Gm7324 (Predicted gene 7324) in Mus musculus

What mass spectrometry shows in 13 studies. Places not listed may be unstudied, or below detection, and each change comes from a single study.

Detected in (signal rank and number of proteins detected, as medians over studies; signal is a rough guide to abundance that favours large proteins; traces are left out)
- thalamus — rank 590 of 8800 (1 study)
- KP-1 cells — rank 640 of 3600 (1 study)
- muscle — rank 740 of 3500 (1 study)
- AML12 cells — rank 1200 of 4100 (1 study)
- blood basophils — rank 1300 of 3700 (1 study)
- thoracic aorta — rank 2200 of 7900 (1 study)
- ML-1 cells — rank 2100 of 7000 (1 study)
- B cells — rank 2500 of 7500 (1 study)
- KPK cells — rank 1900 of 3700 (1 study)
- reticulocytes — rank 1600 of 2500 (1 study)
- fibroblasts — rank 3100 of 7900 (1 study)
- prefrontal cortex — rank 3900 of 6200 (1 study)

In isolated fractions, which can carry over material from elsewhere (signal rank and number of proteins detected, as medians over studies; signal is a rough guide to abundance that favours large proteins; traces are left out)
- liver, extracellular matrix — rank 290 of 2800 (1 study)
- MH-S cells, extracellular vesicles — rank 880 of 4300 (1 study)